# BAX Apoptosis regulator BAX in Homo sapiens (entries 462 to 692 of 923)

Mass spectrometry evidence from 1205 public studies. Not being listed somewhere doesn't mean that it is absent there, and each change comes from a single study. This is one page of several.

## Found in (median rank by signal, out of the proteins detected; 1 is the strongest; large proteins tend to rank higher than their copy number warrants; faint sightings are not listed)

• ES-2 cells [#1900 of 4800 (1 study)]
• nasal epithelium ALI culture [#1800 of 4300 (1 study)]
• differentiated neural progenitor cells [#2100 of 5900 (1 study)]
• pluripotent stem cell-derived neurons [#1800 of 4100 (1 study)]
• OVSAHO cells [#1900 of 5000 (1 study)]
• exocrine pancreas parenchyma [#2100 of 5900 (1 study)]
• nasal epithelium ALI culture (Homo sapiens with Severe acute respiratory syndrome coronavirus 2) [#1800 of 4300 (1 study)]
• C-28/I2 cells [#1700 of 3800 (1 study)]
• mesangial cells [#2300 of 6800 (1 study)]
• Ishikawa cells [#2000 of 5400 (2 studies)]
• A549 cells (Homo sapiens with Severe acute respiratory syndrome coronavirus 2) [#1800 of 4100 (4 studies, 1600 to 2200)]
• uterine fluid [#1400 of 2400 (1 study)]
• SW48 cells [#1600 of 3400 (1 study)]
• HFFF-TERT fibroblasts (Homo sapiens with Human betaherpesvirus 5) [#2300 of 7000 (2 studies, 1500 to 3200)]
• Hs 578T cells [#2100 of 5600 (2 studies, 2000 to 2200)]
• Caki-2 cells [#1600 of 3300 (1 study)]
• femoral artery [#1700 of 3600 (1 study)]
• H9 embryonic stem cells [#1900 of 4600 (1 study)]
• 786-O cells [#1100 of 1600 (1 study)]
• SKOV3-IP1 cells [#2200 of 6300 (1 study)]
• DLD-1 cells [#1800 of 4200 (8 studies, middle half 1400 to 1900)]
• anterior lens capsule [#2100 of 5500 (1 study)]
• N/TERT-1 keratinocytes [#2300 of 6900 (1 study)]
• transplanted colon organoids [#1900 of 4700 (1 study)]
• SK-MEL-239 cells [#1900 of 4700 (1 study)]
• cortical neurons [#1300 of 2200 (1 study)]
• oral squamous cell carcinoma [#1900 of 4600 (1 study)]
• NT2-D1 cells [#2000 of 4800 (1 study)]
• glioblastoma primary cells [#1600 of 3200 (1 study)]
• RPE1 cells [#1600 of 3000 (6 studies, 130 to 3400)]
• UPMM3 cells [#1600 of 3200 (1 study)]
• T47D cells [#2000 of 4800 (5 studies, 1900 to 4700)]
• 2102Ep cells [#1600 of 3200 (1 study)]
• urothelial tumor cells [#1700 of 3700 (1 study)]
• hematopoietic stem cells [#1700 of 3500 (1 study)]
• infrarenal aorta [#1400 of 2300 (1 study)]
• OMM2.5 cells [#1700 of 3400 (1 study)]
• HGEK-16 gingival keratinocytes (Homo sapiens with Aggregatibacter actinomycetemcomitans) [#1700 of 3300 (1 study)]
• tumor-associated macrophages [#2000 of 4700 (2 studies, 1400 to 2500)]
• head and neck squamous cell carcinoma tumor [#2800 of 9200 (1 study)]
• kidney [#1700 of 3600 (4 studies, 1300 to 2300)]
• ovarian clear cell carcinoma cells [#2300 of 6100 (1 study)]
• pancreatic stellate cells [#1900 of 4200 (1 study)]
• SW620 cells [#2400 of 6700 (4 studies, 1200 to 3300)]
• sonicate fluid [#1500 of 2700 (1 study)]
• kidney cortex [#1600 of 3100 (3 studies, 520 to 2700)]
• AC16 cells (Homo sapiens with Severe acute respiratory syndrome coronavirus 2) [#1900 of 4400 (1 study)]
• HFFF-TERT fibroblasts [#2400 of 6900 (2 studies, 2000 to 2800)]
• colon [#1900 of 4400 (5 studies, 1500 to 2100)]
• SUM159PT cells [#2200 of 5500 (5 studies, 780 to 3300)]
• granulosa cells [#1900 of 4000 (4 studies, 1300 to 1900)]
• HPAC cells [#1400 of 2400 (3 studies, 1200 to 1600)]
• skin [#1700 of 3400 (5 studies, 1000 to 3000)]
• HGEK-16 gingival keratinocytes (Homo sapiens with Aggregatibacter aphrophilus) [#1700 of 3300 (1 study)]
• prostate [#2000 of 4700 (2 studies, 1100 to 2900)]
• endothelial cells [#1900 of 4300 (1 study)]
• A431/CCKBR cells [#1700 of 3500 (1 study)]
• Ramos cells [#2400 of 6600 (3 studies, 2100 to 4000)]
• pelvis [#2200 of 5400 (1 study)]
• cerebellum [#1800 of 3700 (3 studies, 1200 to 2600)]
• KG-1a cells [#2300 of 6000 (1 study)]
• substantia nigra [#2100 of 5000 (2 studies, 1400 to 2900)]
• A1847 cells [#2000 of 4400 (1 study)]
• UPMM2 cells [#1600 of 3000 (1 study)]
• sputum [#1500 of 2600 (1 study)]
• Caki-1 cells [#1700 of 3400 (1 study)]
• LN-229 cells [#1600 of 2900 (1 study)]
• Kasumi-1 cells [#2100 of 5000 (2 studies, 1800 to 2400)]
• SW480 cells [#2500 of 6900 (7 studies, 1500 to 2900)]
• stem cell-derived cardiomyocyte aggregates [#1900 of 4000 (1 study)]
• THP-1 cells (Homo sapiens with Semliki Forest virus) [#2100 of 4900 (1 study)]
• ME-1 cells [#2300 of 5800 (1 study)]
• MDA-MB-468 cells [#2200 of 5400 (4 studies, 1500 to 2900)]
• ACHN cells [#1800 of 3400 (1 study)]
• WI-38 cells [#1500 of 2500 (1 study)]
• skull [#2000 of 4200 (2 studies, 1600 to 2400)]
• Ewing sarcoma cells [#2600 of 7300 (1 study)]
• MOLT-16 cells [#1800 of 3400 (1 study)]
• differentiated neurons [#1700 of 3200 (1 study)]
• cortical organoids [#2100 of 4900 (4 studies, 1000 to 4000)]
• H4 neuroglioma cells [#1800 of 3500 (1 study)]
• bladder cancer cell lines [#2100 of 4900 (1 study)]
• SNU-C5 cells (Homo sapiens with Escherichia coli) [#2900 of 9100 (1 study)]
• HFFF-TERT fibroblasts (Homo sapiens with Vaccinia virus) [#2600 of 6900 (2 studies, 2200 to 3000)]
• Mast97 cells [#2900 of 8700 (1 study)]
• thyroid [#1400 of 2200 (1 study)]
• urothelial tumoroids [#1900 of 3800 (1 study)]
• HGEK-16 gingival keratinocytes (Homo sapiens with Aggregatibacter aphrophilus with Aggregatibacter actinomycetemcomitans) [#1800 of 3300 (1 study)]
• SNU-423 cells [#2500 of 6600 (1 study)]
• blood [#1800 of 3400 (1 study)]
• colon mucosa [#2000 of 4200 (3 studies, 1900 to 2400)]
• vertebra [#2300 of 5700 (1 study)]
• myocardium [#2400 of 6000 (1 study)]
• liver [#2200 of 4800 (16 studies, middle half 1900 to 2700)]
• stem cell-derived cerebral organoids [#2300 of 5600 (1 study)]
• K562 cells [#2400 of 6200 (18 studies, middle half 1700 to 2800)]
• PC-3 cells [#2600 of 6900 (7 studies, 1300 to 3700)]
• NB4 cells [#2200 of 4900 (2 studies, 1800 to 2600)]
• SUIT-2 cells [#1400 of 2100 (1 study)]
• MM6 cells [#2400 of 5900 (1 study)]
• skeletal muscle [#1800 of 3100 (2 studies, 1400 to 2100)]
• SK-N-SH cells (Homo sapiens with Japanese encephalitis virus) [#1800 of 3200 (1 study)]
• synovial membrane [#2600 of 7000 (1 study)]
• dermis [#1600 of 2500 (2 studies, 1400 to 1800)]
• BT-474 cells [#2500 of 6100 (3 studies, 2000 to 2700)]
• HCC1937 cells [#2000 of 4100 (1 study)]
• SiHa cells (Homo sapiens with Human papillomavirus type 16) [#2000 of 3900 (1 study)]
• nasal mucosa [#2000 of 4000 (1 study)]
• LS1034 cells [#2800 of 7900 (1 study)]
• HEL92.1.7 cells [#2400 of 5800 (1 study)]
• VCaP cells [#2500 of 6300 (2 studies, 2200 to 2800)]
• PL-21 cells [#2400 of 5700 (1 study)]
• HFFF2 cells [#2600 of 6700 (1 study)]
• P12-ICHIKAWA cells [#1800 of 3300 (1 study)]
• Capan-2 cells [#1600 of 2400 (3 studies, 1300 to 1800)]
• diffuse intrinsic pontine glioma cells [#1800 of 3300 (1 study)]
• Hep3B2.1-7 cells [#2600 of 6600 (1 study)]
• HGEK-16 gingival keratinocytes [#1800 of 3100 (1 study)]
• RH36 cells [#2100 of 4300 (1 study)]
• Panc-1 cells [#2700 of 7200 (4 studies, 1900 to 4200)]
• ALL-SIL cells [#1800 of 3300 (1 study)]
• NCI-H838 cells [#1800 of 3100 (1 study)]
• OKF6/TERT1 cells [#2100 of 4100 (1 study)]
• H460 cells [#2600 of 6500 (1 study)]
• SNU-C5 cells [#2900 of 8000 (1 study)]
• placental villi (Homo sapiens with Zika virus) [#1900 of 3200 (1 study)]
• SK-N-SH cells (Homo sapiens with West Nile virus) [#1900 of 3200 (1 study)]
• LOUCY cells [#2000 of 3600 (1 study)]
• ReN-derived astrocytes [#1600 of 2300 (1 study)]
• A-498 cells [#2400 of 5300 (2 studies, 1900 to 2900)]
• hepatocyte spheroids [#1900 of 3400 (2 studies, 1600 to 2300)]
• adipocytes [#1800 of 3000 (1 study)]
• foreskin fibroblasts [#1800 of 3000 (3 studies, 1700 to 2000)]
• HUVEC-CS cells [#2500 of 5900 (1 study)]
• hepatocytes [#2200 of 4300 (4 studies, 1600 to 2500)]
• midbrain organoids [#2600 of 6300 (1 study)]
• Caco-2 cells [#2400 of 5200 (5 studies, 1200 to 4000)]
• frontal cortex [#2500 of 5500 (2 studies, 2300 to 2700)]
• HEL cells [#2500 of 5500 (1 study)]
• cervical squamous cell carcinoma cells [#2700 of 6300 (1 study)]
• Calu-3 cells [#2900 of 7400 (2 studies, 1300 to 4500)]
• Huh7 cells [#2900 of 7300 (10 studies, middle half 1300 to 3500)]
• MKN45 cells [#1700 of 2400 (1 study)]
• HCT116 cells [#2600 of 6100 (22 studies, middle half 2100 to 2800)]
• fibroblasts (Homo sapiens with human cytomegalovirus) [#2700 of 6600 (1 study)]
• GAMG cells [#2800 of 7000 (2 studies, 2500 to 3200)]
• HPAF-II cells [#1800 of 2700 (3 studies, 730 to 1900)]
• HFFF-TERT fibroblasts (Homo sapiens with human cytomegalovirus) [#2900 of 7300 (1 study)]
• K029A cells [#2700 of 6600 (1 study)]
• A549 cells (Homo sapiens with Human adenovirus C serotype 5) [#2500 of 5600 (1 study)]
• kidney tubulointerstitium [#2800 of 6800 (1 study)]
• Hs 766T cells [#1800 of 2700 (1 study)]
• HPB-ALL cells [#1900 of 3200 (1 study)]
• UT-7 cells [#2600 of 5900 (1 study)]
• 451Lu cells [#2200 of 4000 (1 study)]
• Huh7 cells (Homo sapiens with Severe acute respiratory syndrome coronavirus 2) [#2600 of 5900 (2 studies, 1400 to 3900)]
• KG-1 cells [#2700 of 6000 (1 study)]
• proximal tubular epithelial cells [#2700 of 6400 (1 study)]
• liver spheroids [#2700 of 5900 (1 study)]
• interventricular septum [#2600 of 5400 (1 study)]
• cancer-associated fibroblasts [#2800 of 6700 (2 studies, 2000 to 3700)]
• fibroblasts (Homo sapiens with Human betaherpesvirus 5) [#2900 of 6900 (1 study)]
• HL-60 cells [#2700 of 5800 (2 studies, 2200 to 3200)]
• RD cells (Homo sapiens with Enterovirus A71) [#1800 of 2600 (1 study)]
• bronchial epithelial cells (Homo sapiens with Severe acute respiratory syndrome-related coronavirus) [#2600 of 5400 (1 study)]
• 2-cell embryo [#2700 of 6100 (1 study)]
• SeAx cells [#2100 of 3500 (1 study)]
• tumor pericytes [#2700 of 5600 (1 study)]
• ovary [#2100 of 3600 (2 studies, 1500 to 2800)]
• SK-N-SH cells [#2000 of 3300 (1 study)]
• cultured breast cell line [#3000 of 6900 (1 study)]
• U937 cells [#2600 of 5400 (6 studies, 1300 to 3000)]
• NCI-H1650 cells [#2100 of 3300 (1 study)]
• GP2d cells [#2800 of 6200 (1 study)]
• PEER cells [#2100 of 3400 (1 study)]
• metastatic pancreatic ductal adenocarcinoma tumor [#3000 of 7000 (1 study)]
• iPSC-derived retinal pigment epithelium [#3100 of 7600 (1 study)]
• U1 cells (Homo sapiens with Human immunodeficiency virus 1) [#2900 of 6400 (1 study)]
• Huh7 cells (Homo sapiens with SARS coronavirus) [#2900 of 6500 (1 study)]
• left ventricle [#2800 of 6200 (3 studies, 1700 to 3300)]
• OMM2.3 cells [#2100 of 3300 (1 study)]
• CCRF-CEM cells [#2200 of 3600 (1 study)]
• temporal cortex [#2500 of 4800 (2 studies, 2400 to 2600)]
• bronchial epithelial cells (Homo sapiens with Severe acute respiratory syndrome coronavirus 2) [#2700 of 5400 (1 study)]
• SK-N-BE(2) cells (Homo sapiens with Human alphaherpesvirus 3) [#2700 of 5600 (1 study)]
• BT-549 cells [#2800 of 5900 (4 studies, 1300 to 4500)]
• 92-1 cells [#2000 of 2900 (1 study)]
• prostate cancer cells [#3100 of 7100 (3 studies, 1300 to 4800)]
• heart [#1900 of 2800 (3 studies, 1000 to 2100)]
• CaOV3 cells [#2600 of 5000 (1 study)]
• placental villi [#2100 of 3200 (1 study)]
• primary hepatocytes [#2700 of 5400 (2 studies, 2000 to 3400)]
• NCI-H1568 cells [#3100 of 7200 (1 study)]
• AsPC-1 cells [#2300 of 4000 (3 studies, 1700 to 2600)]
• iPS cells [#2200 of 3400 (5 studies, 940 to 2300)]
• LM3 cells [#2700 of 5300 (1 study)]
• HFFF2 cells (Homo sapiens with Human betaherpesvirus 5) [#3100 of 6800 (1 study)]
• SCC13 cells [#2500 of 4400 (1 study)]
• H1975 cells [#2100 of 3000 (1 study)]
• RS4;11 cells [#2900 of 5800 (1 study)]
• LM2 cells [#3300 of 7400 (1 study)]
• SQ20B cells [#2200 of 3200 (1 study)]
• PLB-985 cells [#3000 of 5900 (1 study)]
• KMS-34 cells [#2600 of 4700 (1 study)]
• MOLT-4 cells [#2900 of 5600 (2 studies, 2900 to 3000)]
• sperm [#2800 of 5000 (3 studies, 2300 to 3200)]
• pericytes (Homo sapiens with Severe acute respiratory syndrome coronavirus 2) [#3200 of 6500 (1 study)]
• SKM-1 cells [#3000 of 6000 (1 study)]
• GSC456 glioblastoma stem cells [#3300 of 7000 (1 study)]
• HLE-B3 cells [#2700 of 4600 (1 study)]
• JJN-3 cells [#3600 of 8400 (1 study)]
• 143B cells [#2700 of 4500 (1 study)]
• Caco-2 cells (Homo sapiens with Severe acute respiratory syndrome coronavirus 2) [#2800 of 5100 (4 studies, 2300 to 4000)]
• astrocytes (Homo sapiens with Severe acute respiratory syndrome coronavirus 2) [#3000 of 5600 (1 study)]
• mammary epithelial and breast cancer cell lines [#2600 of 4300 (1 study)]
• craniopharyngioma [#2400 of 3600 (1 study)]
• soleus muscle [#2400 of 3600 (1 study)]
• KYSE-270 cells [#3600 of 8300 (1 study)]
• osteosarcoma cells [#3400 of 7100 (1 study)]
• testis [#3100 of 5700 (1 study)]
• paraganglioma [#2400 of 3500 (1 study)]
• pericytes (Homo sapiens with Human immunodeficiency virus 1 with Severe acute respiratory syndrome coronavirus 2) [#3300 of 6500 (1 study)]
• pleura [#3000 of 5500 (1 study)]
• cancer cell lines [#3400 of 6900 (2 studies, 3100 to 3700)]
• astrocytes (Homo sapiens with Human immunodeficiency virus 1 with Severe acute respiratory syndrome coronavirus 2) [#3100 of 5600 (1 study)]
• MEL202 R625G-DEG cells [#3600 of 7900 (1 study)]
• CuFi-5 cells [#2500 of 3700 (1 study)]
• valve interstitial cells [#3600 of 7600 (1 study)]
• BT-20 cells [#3200 of 6000 (2 studies, 1300 to 5100)]
• NIH:OVCAR-3 cells [#2900 of 4900 (1 study)]
• JeKo-1 cells [#3100 of 5500 (1 study)]